# Equus caballus Heteroous nuclear ribonucleoprotein H3 (HNRNPH3)

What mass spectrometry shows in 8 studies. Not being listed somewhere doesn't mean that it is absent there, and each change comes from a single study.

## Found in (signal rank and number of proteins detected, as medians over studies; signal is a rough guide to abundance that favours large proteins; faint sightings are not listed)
• myofibroblasts	rank 570 of 3200 (1 study)
• deep digital flexor tendon	rank 650 of 3900 (1 study)
• superficial digital flexor tendon	rank 740 of 4600 (1 study)
• common digital extensor tendon	rank 690 of 3800 (1 study)
• dental pulp	rank 340 of 880 (1 study)
• endometrium	rank 520 of 2000 (1 study)
• left atrium	rank 900 of 3100 (3 studies, 830 to 1500)
• left ventricle	rank 1100 of 3600 (2 studies, 910 to 1300)
• right atrium	rank 1100 of 3900 (2 studies, 780 to 1500)
• right ventricle	rank 1300 of 4600 (1 study)
• articular cartilage	rank 1200 of 3000 (1 study)